ACO1 (Cytoplasmic aconitate hydratase), Macaca mulatta [F7HA06]

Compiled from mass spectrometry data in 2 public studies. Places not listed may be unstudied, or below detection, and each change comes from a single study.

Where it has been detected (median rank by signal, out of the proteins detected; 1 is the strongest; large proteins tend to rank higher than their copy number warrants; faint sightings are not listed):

- adrenal gland | no. 250 of 7100 (1 study)
- liver | no. 210 of 4900 (1 study)
- kidney | no. 330 of 5900 (1 study)
- thyroid gland | no. 370 of 5000 (1 study)
- duodenum | no. 510 of 5900 (1 study)
- cecum | no. 580 of 6500 (1 study)
- seminal plasma | no. 290 of 1600 (1 study)
- pituitary gland | no. 640 of 7200 (1 study)
- stomach | no. 660 of 6600 (1 study)
- aortic arch | no. 600 of 4800 (1 study)
- pancreas | no. 700 of 5300 (1 study)
- fallopian tube | no. 780 of 6400 (1 study)
- ileocecum | no. 720 of 5300 (1 study)
- lung | no. 830 of 6200 (1 study)
- thymus | no. 880 of 6800 (1 study)
- heart | no. 640 of 3300 (1 study)
- ovary | no. 760 of 4400 (1 study)
- skin of back | no. 840 of 5300 (1 study)
- spleen | no. 940 of 6400 (1 study)
- uterus | no. 840 of 4800 (1 study)
- hippocampus | no. 970 of 5800 (1 study)
- hypothalamus | no. 1000 of 6100 (1 study)
- carotid artery | no. 900 of 4500 (1 study)
- skeletal muscle | no. 630 of 2000 (1 study)
- supramarginal gyrus | no. 1100 of 6200 (1 study)
- frontal pole | no. 1200 of 6000 (1 study)
- femoral artery | no. 960 of 3500 (1 study)
- superior temporal gyrus | no. 1300 of 6000 (1 study)
- femoral vein | no. 1200 of 3300 (1 study)
- facial skin | no. 1600 of 3400 (1 study)